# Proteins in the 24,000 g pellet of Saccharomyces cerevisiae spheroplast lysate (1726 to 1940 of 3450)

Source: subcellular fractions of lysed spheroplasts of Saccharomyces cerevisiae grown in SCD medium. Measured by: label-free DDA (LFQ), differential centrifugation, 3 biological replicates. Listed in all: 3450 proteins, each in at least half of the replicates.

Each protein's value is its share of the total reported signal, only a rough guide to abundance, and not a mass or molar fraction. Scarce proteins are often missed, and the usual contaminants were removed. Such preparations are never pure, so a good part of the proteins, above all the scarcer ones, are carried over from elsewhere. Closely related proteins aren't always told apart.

rank	gene	name	amount (ppm)	detected in	annotated in
1726	CYK3	Cytokinesis protein 3	39	3/3	cytoplasm and bud neck
1727	AAP1	Alanine/arginine aminopeptidase	39	3/3	
1728	ORC5	Origin recognition complex subunit 5	39	3/3	nucleus
1729	SVP26	Protein SVP26	39	3/3	Golgi
1730	GIM5	Prefoldin subunit 5	39	3/3	
1731	UBP6	Ubiquitin carboxyl-terminal hydrolase 6	39	3/3	
1732	TPM2	Tropomyosin-2	39	3/3	cytoplasm and cytoskeleton
1733	YBL028C	UPF0642 protein YBL028C	39	3/3	
1734	YBL036C	Pyridoxal phosphate homeostasis protein	39	3/3	cytoplasm and nucleus
1735	HIR2	Protein HIR2	38	3/3	nucleus and chromosome
1736	GCN3	Translation initiation factor eIF2B subunit alpha	38	3/3	cytoplasm and cytosol
1737	UBX4	UBX domain-containing protein 4	38	3/3	nucleus and cytoplasm
1738	RRP46	Exosome complex component RRP46	38	3/3	cytoplasm and nucleus
1739	DOT5	Peroxiredoxin DOT5	38	3/3	nucleus and chromosome
1740	NGG1	SAGA complex subunit NGG1	38	3/3	nucleus
1741	SPT6	Transcription elongation factor SPT6	38	3/3	nucleus and chromosome
1742	SMY1	Kinesin-related protein SMY1	38	3/3	cytoplasm and cytoskeleton
1743	LST8	Target of rapamycin complex subunit LST8	38	3/3	cell membrane and vacuole
1744	CUB1	Cu(2+) suppressing and bleomycin sensitive protein 1	38	3/3	cytoplasm and nucleus
1745	PPH22	Serine/threonine-protein phosphatase PP2A-2 catalytic subunit	38	3/3	
1746	VPS33	Vacuolar protein sorting-associated protein 33	38	3/3	vacuole
1747	YDR222W	SVF1-like protein YDR222W	38	3/3	cytoplasm
1748	TAF11	Transcription initiation factor TFIID subunit 11	38	3/3	nucleus
1749	AAH1	Adenine deaminase	38	3/3	cytoplasm and nucleus
1750	UFD2	E4 ubiquitin-protein ligase UFD2	38	3/3	cytoplasm and nucleus
1751	TUF1	Elongation factor Tu, mitochondrial	38	3/3	mitochondrion
1752	POR2	Non-selective voltage-gated ion channel 2	38	3/3	mitochondrion
1753	DUT1	Deoxyuridine 5'-triphosphate nucleotidohydrolase	38	3/3	
1754	YNR048W	Phospholipid-transporting ATPase accessory subunit CRF1	38	3/3	Golgi
1755	YMR074C	Uncharacterized protein YMR074C	38	3/3	
1756	SEC65	Signal recognition particle subunit SEC65	38	3/3	cytoplasm
1757	IOC4	ISWI one complex protein 4	38	3/3	nucleus
1758	ERP6	Protein ERP6	38	3/3	endoplasmic reticulum
1759	BOL2	BolA-like protein 2	38	3/3	cytoplasm and nucleus
1760	NPL4	Nuclear protein localization protein 4	38	3/3	cytoplasm and perinuclear region
1761	RUB1	NEDD8-like protein RUB1	38	3/3	
1762	TPN1	Vitamin B6 transporter TPN1	38	3/3	membrane
1763	STE11	Serine/threonine-protein kinase STE11	38	3/3	
1764	TPK3	cAMP-dependent protein kinase type 3	38	3/3	
1765	DCK1	DOCK-like protein 1	38	3/3	cytoplasm and mitochondrion
1766	FYV7	rRNA-processing protein FYV7	38	3/3	nucleus and nucleolus
1767	EMC4	ER membrane protein complex subunit 4	38	3/3	endoplasmic reticulum
1768	CRM1	Exportin-1	38	3/3	nucleus and cytoplasm
1769	FET4	Low-affinity Fe(2+) transport protein	37	3/3	membrane
1770	NSE3	Non-structural maintenance of chromosome element 3	37	3/3	nucleus and cytoplasm
1771	SNL1	HSP70 co-chaperone SNL1	37	3/3	endoplasmic reticulum and nucleus
1772	CBC2	Nuclear cap-binding protein subunit 2	37	3/3	nucleus and cytoplasm
1773	ELF1	Transcription elongation factor 1	37	3/3	nucleus
1774	YKE2	Prefoldin subunit 6	37	3/3	nucleus
1775	NBR9	Endonuclease NBR9	37	3/3	cytoplasm
1776	PKH2	Serine/threonine-protein kinase PKH2	37	3/3	nucleus and cytoplasm
1777	PHO2	Regulatory protein PHO2	37	3/3	nucleus
1778	YIL161W	Uncharacterized protein YIL161W	37	3/3	
1779	LPP1	Lipid phosphate phosphatase 1	37	3/3	Golgi
1780	YPK2	Serine/threonine-protein kinase YPK2/YKR2	37	3/3	cytoplasm
1781	BRR2	Pre-mRNA-splicing helicase BRR2	37	3/3	nucleus
1782	GPB1	Guanine nucleotide-binding protein subunit beta 1	37	3/3	cytoplasm
1783	DPB3	DNA polymerase epsilon subunit C	37	3/3	nucleus
1784	MED8	Mediator of RNA polymerase II transcription subunit 8	36	3/3	nucleus
1785	SNU114	Pre-mRNA-splicing factor SNU114	36	3/3	nucleus
1786	SKI7	Superkiller protein 7	36	3/3	cytoplasm
1787	BIM1	Protein BIM1	36	3/3	cytoplasm and cytoskeleton
1788	PAC10	Prefoldin subunit 3	36	3/3	
1789	CAR1	Arginase	36	3/3	
1790	FTH1	Iron transporter FTH1	36	3/3	vacuole
1791	ENV9	Probable oxidoreductase ENV9	36	3/3	lipid droplet and membrane
1792	ADE1	Phosphoribosylaminoimidazole-succinocarboxamide synthase	36	3/3	
1793	GCD6	Translation initiation factor eIF2B subunit epsilon	36	3/3	cytoplasm and cytosol
1794	PRO1	Glutamate 5-kinase	36	3/3	cytoplasm
1795	DEP1	Transcriptional regulatory protein DEP1	36	3/3	cytoplasm and nucleus
1796	SMC6	Structural maintenance of chromosomes protein 6	36	3/3	nucleus and chromosome
1797	CDC25	Cell division control protein 25	36	3/3	membrane
1798	MET7	Folylpolyglutamate synthase	36	3/3	mitochondrion and cytoplasm
1799	DGK1	CTP-dependent diacylglycerol kinase 1	36	3/3	endoplasmic reticulum and nucleus
1800	PHO13	4-nitrophenylphosphatase	36	3/3	
1801	YLR407W	Uncharacterized protein YLR407W	36	3/3	cytoplasm and cell cortex
1802	RHO2	GTP-binding protein RHO2	36	3/3	cell membrane
1803	WHI3	Protein WHI3	36	3/3	
1804	CNS1	Hsp70/Hsp90 co-chaperone CNS1	36	3/3	cytoplasm
1805	YAP1802	Clathrin coat assembly protein AP180B	36	3/3	bud and bud neck
1806	CLP1	mRNA cleavage and polyadenylation factor CLP1	36	3/3	nucleus
1807	TOD6	Transcriptional regulatory protein TOD6	36	3/3	cytoplasm and nucleus
1808	CIK1	Spindle pole body-associated protein CIK1	36	2/3	nucleus and cytoplasm
1809	YBR287W	Uncharacterized transporter YBR287W	36	3/3	membrane
1810	RPB7	DNA-directed RNA polymerase II subunit RPB7	36	3/3	nucleus and cytoplasm
1811	CHS2	Chitin synthase 2	36	3/3	membrane
1812	NAB6	RNA-binding protein NAB6	36	3/3	cytoplasm
1813	RPP1	Ribonuclease P/MRP protein subunit RPP1	36	3/3	nucleus
1814	RCO1	Transcriptional regulatory protein RCO1	35	3/3	nucleus
1815	SXM1	Importin beta SMX1	35	3/3	cytoplasm and nucleus
1816	LAP3	Cysteine proteinase 1, mitochondrial	35	3/3	cytoplasm and mitochondrion
1817	DDP1	Diphosphoinositol polyphosphate phosphohydrolase DDP1	35	3/3	cytoplasm and nucleus
1818	RIM8	pH-response regulator protein palF/RIM8	35	3/3	
1819	FES1	Hsp70 nucleotide exchange factor FES1	35	3/3	cytoplasm
1820	PTC4	Protein phosphatase 2C homolog 4	35	3/3	
1821	ORC3	Origin recognition complex subunit 3	35	3/3	nucleus
1822	CSC1	Calcium permeable stress-gated cation channel 1	35	3/3	membrane
1823	CWH41	Mannosyl-oligosaccharide glucosidase	35	3/3	endoplasmic reticulum
1824	MET13	Methylenetetrahydrofolate reductase 2	35	3/3	
1825	RAD51	DNA repair protein RAD51	35	3/3	nucleus and chromosome
1826	YMR253C	Uncharacterized membrane protein YMR253C	35	3/3	membrane
1827	PRP22	Pre-mRNA-splicing factor ATP-dependent RNA helicase PRP22	35	3/3	nucleus
1828	ALR1	Magnesium transporter ALR1	35	3/3	cell membrane
1829	NAM8	Protein NAM8	35	3/3	
1830	SEM1	26S proteasome complex subunit SEM1	35	3/3	
1831	TYW1	S-adenosyl-L-methionine-dependent tRNA 4-demethylwyosine synthase	35	3/3	endoplasmic reticulum
1832	SCY1	Protein kinase-like protein SCY1	35	3/3	
1833	FRD1	Fumarate reductase 1	35	3/3	cytoplasm
1834	YSA1	ADP-ribose pyrophosphatase	35	3/3	
1835	DCP1	mRNA-decapping enzyme subunit 1	35	3/3	cytoplasm and p-body
1836	MMS21	E3 SUMO-protein ligase MMS21	35	3/3	nucleus and cytoplasm
1837	SRP68	Signal recognition particle subunit SRP68	35	3/3	cytoplasm and nucleus
1838	PUP1	Proteasome subunit beta type-2	35	3/3	cytoplasm and nucleus
1839	TPS2	Trehalose-phosphatase	35	3/3	cytoplasm
1840	LEA1	U2 small nuclear ribonucleoprotein A'	35	3/3	nucleus
1841	FAL1	ATP-dependent RNA helicase FAL1	35	3/3	nucleus and nucleolus
1842	NHX1	Endosomal/prevacuolar sodium/hydrogen exchanger	35	3/3	endosome membrane and prevacuolar compartment membrane
1843	PTC2	Protein phosphatase 2C homolog 2	35	3/3	nucleus and cytoplasm
1844	HIR1	Protein HIR1	35	3/3	nucleus and chromosome
1845	SRO7	Lethal(2) giant larvae protein homolog SRO7	35	3/3	cytoplasm and cell membrane
1846	SYO1	Synchronized import protein 1	35	3/3	cytoplasm and nucleus
1847	RPN5	26S proteasome regulatory subunit RPN5	35	3/3	
1848	HXK1	Hexokinase-1	35	3/3	
1849	SSF2	Ribosome biogenesis protein SSF2	35	3/3	nucleus and nucleolus
1850	RTG2	Retrograde regulation protein 2	35	3/3	
1851	ARF2	ADP-ribosylation factor 2	35	3/3	Golgi
1852	SMB1	Small nuclear ribonucleoprotein-associated protein B	35	3/3	nucleus and cytoplasm
1853	SRB6	Mediator of RNA polymerase II transcription subunit 22	35	3/3	nucleus
1854	TMA64	Translation machinery-associated protein 64	35	3/3	
1855	CYC8	General transcriptional corepressor CYC8	35	3/3	nucleus
1856	SSN2	Mediator of RNA polymerase II transcription subunit 13	34	3/3	nucleus
1857	MCM4	DNA replication licensing factor MCM4	34	3/3	nucleus
1858	SMC4	Structural maintenance of chromosomes protein 4	34	3/3	nucleus and cytoplasm
1859	YDR476C	Uncharacterized protein YDR476C	34	3/3	endoplasmic reticulum
1860	SPT7	SAGA complex subunit SPT7	34	3/3	nucleus
1861	SRB5	Mediator of RNA polymerase II transcription subunit 18	34	3/3	nucleus
1862	SIR2	NAD-dependent histone deacetylase SIR2	34	3/3	nucleus and nucleolus
1863	ACE2	Metallothionein expression activator	34	3/3	nucleus
1864	EMC2	ER membrane protein complex subunit 2	34	3/3	endoplasmic reticulum
1865	RSC1	Chromatin structure-remodeling complex subunit RSC1	34	3/3	nucleus
1866	SPT4	Transcription elongation factor SPT4	34	3/3	nucleus and chromosome
1867	YFR006W	Uncharacterized peptidase YFR006W	34	3/3	membrane
1868	ZRT2	Zinc-regulated transporter 2	34	3/3	membrane
1869	MOB2	CBK1 kinase activator protein MOB2	34	3/3	nucleus and cytoplasm
1870	CUZ1	CDC48-associated ubiquitin-like/zinc finger protein 1	34	3/3	cytoplasm and nucleus
1871	VCX1	Vacuolar calcium ion transporter	34	3/3	vacuole
1872	NAR1	Cytosolic Fe-S cluster assembly factor NAR1	34	3/3	cytoplasm and nucleus
1873	MSB1	Morphogenesis-related protein MSB1	34	3/3	
1874	YDR415C	Probable aminopeptidase YDR415C	34	3/3	
1875	CCS1	Superoxide dismutase 1 copper chaperone	34	3/3	cytoplasm and mitochondrion
1876	ECM21	Protein ECM21	34	3/3	cytoplasm
1877	YGR026W	Uncharacterized membrane protein YGR026W	34	3/3	cell membrane
1878	BUR2	Protein BUR2	34	3/3	nucleus
1879	YPD1	Phosphorelay intermediate protein YPD1	34	3/3	cytoplasm and nucleus
1880	YPS1	Aspartic proteinase 3	34	3/3	cell membrane
1881	CEG1	mRNA-capping enzyme subunit alpha	34	3/3	nucleus
1882	AVT7	Vacuolar amino acid transporter 7	34	3/3	vacuole
1883	HSF1	Heat shock transcription factor	34	3/3	nucleus
1884	CWC2	Pre-mRNA-splicing factor CWC2	34	3/3	nucleus
1885	MNT2	Alpha-1,3-mannosyltransferase MNT2	34	3/3	Golgi
1886	MTR2	mRNA transport regulator MTR2	34	3/3	nucleus
1887	PRP39	Pre-mRNA-processing factor 39	34	3/3	nucleus
1888	PSP1	Protein PSP1	33	3/3	cytoplasm and mitochondrion
1889	WHI2	Growth regulation protein	33	3/3	
1890	YDL086W	Putative carboxymethylenebutenolidase	33	3/3	
1891	EXG2	Glucan 1,3-beta-glucosidase 2	33	3/3	cell membrane
1892	TRL1	tRNA ligase	33	3/3	
1893	GLE2	mRNA export factor GLE2	33	3/3	nucleus and nuclear pore complex
1894	CDC21	Thymidylate synthase	33	3/3	nucleus
1895	SOL2	6-phosphogluconolactonase-like protein 2	33	3/3	cytoplasm
1896	MSO1	Protein MSO1	33	3/3	
1897	TUP1	General transcriptional corepressor TUP1	33	3/3	nucleus
1898	SWI4	Regulatory protein SWI4	33	3/3	
1899	CAP1	F-actin-capping protein subunit alpha	33	3/3	cytoplasm and cytoskeleton
1900	OST5	Dolichyl-diphosphooligosaccharide--protein glycosyltransferase subunit OST5	33	2/3	endoplasmic reticulum
1901	TBF1	Protein TBF1	33	3/3	nucleus and chromosome
1902	YDR132C	Uncharacterized protein YDR132C	33	3/3	cytoplasm and nucleus
1903	ERJ5	ER-localized J domain-containing protein 5	33	3/3	endoplasmic reticulum
1904	RGC1	Regulator of the glycerol channel 1	33	3/3	cytoplasm
1905	ERG12	Mevalonate kinase	33	3/3	cytoplasm and cytosol
1906	SGT1	Protein SGT1	33	3/3	
1907	SHE10	Outer spore wall assembly protein SHE10	33	3/3	mitochondrion
1908	TY2B-OR1	Transposon Ty2-OR1 Gag-Pol polyprotein	32	3/3	cytoplasm and nucleus
1909	PEP12	Syntaxin PEP12	32	3/3	membrane
1910	YSH1	Endoribonuclease YSH1	32	3/3	nucleus
1911	KIN2	Serine/threonine-protein kinase KIN2	32	3/3	cytoplasm and cell membrane
1912	YPR147C	Lipid droplet-associated triacylglycerol lipase	32	3/3	lipid droplet and membrane
1913	PEF1	Peflin	32	3/3	cytoplasm and nucleus
1914	SKI6	Exosome complex component SKI6	32	3/3	cytoplasm and nucleus
1915	CDC27	Anaphase-promoting complex subunit CDC27	32	3/3	cytoplasm and nucleus
1916	YIL002W-A	Uncharacterized protein YIL002W-A	32	3/3	
1917	YJL055W	LOG family protein YJL055W	32	3/3	
1918	OPI1	Transcriptional repressor OPI1	32	3/3	endoplasmic reticulum and nucleus
1919	TFB2	General transcription and DNA repair factor IIH subunit TFB2	32	3/3	nucleus
1920	URE2	Transcriptional regulator URE2	32	3/3	cytoplasm
1921	MPD1	Protein disulfide-isomerase MPD1	32	3/3	endoplasmic reticulum
1922	VTS1	RNA-binding protein VTS1	32	3/3	cytoplasm and cytosol
1923	GCN5	Histone acetyltransferase GCN5	32	3/3	nucleus and cytoplasm
1924	AIP1	Actin-interacting protein 1	32	3/3	cytoplasm and cytoskeleton
1925	GLK1	Glucokinase-1	32	3/3	
1926	UBX3	UBX domain-containing protein 3	32	3/3	cytoplasm
1927	PXP2	Peroxisomal protein 2	32	3/3	peroxisome and cytoplasm
1928	SUR2	Sphingolipid C4-hydroxylase SUR2	32	3/3	endoplasmic reticulum
1929	APE4	Aspartyl aminopeptidase 4	32	3/3	cytoplasm and vacuole
1930	ALG2	Alpha-1,3/1,6-mannosyltransferase ALG2	32	3/3	endoplasmic reticulum
1931	OST3	Dolichyl-diphosphooligosaccharide--protein glycosyltransferase subunit 3	32	3/3	endoplasmic reticulum
1932	SPC3	Signal peptidase complex subunit 3	32	3/3	endoplasmic reticulum
1933	NBA1	Protein NBA1	31	3/3	bud neck and cytoplasm
1934	PBR1	Uncharacterized oxidoreductase YNL181W	31	3/3	endoplasmic reticulum
1935	PHO23	Transcriptional regulatory protein PHO23	31	3/3	nucleus
1936	DBF20	Serine/threonine-protein kinase DBF20	31	3/3	
1937	PRP8	Pre-mRNA-splicing factor 8	31	3/3	nucleus
1938	APM1	AP-1 complex subunit mu-1-I	31	3/3	cytoplasmic vesicle and clathrin-coated vesicle membrane
1939	PET191	Mitochondrial protein PET191	31	3/3	mitochondrion
1940	PRS2	Ribose-phosphate pyrophosphokinase 2	31	3/3	cytoplasm